**Aedes aegypti 5577802 (Vacuolar protein sorting-associated protein 35) [A0A6I8U6D0]**

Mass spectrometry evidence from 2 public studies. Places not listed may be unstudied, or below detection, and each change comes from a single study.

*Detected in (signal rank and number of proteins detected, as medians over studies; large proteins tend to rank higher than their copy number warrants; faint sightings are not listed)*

- Aag-2 cells (Aedes aegypti with Chikungunya virus): no. 780 of 1300 (1 study)
- Aag-2 cells: no. 840 of 1400 (1 study)
- testis (Aedes aegypti with Wolbachia pipientis): no. 1500 of 2400 (1 study)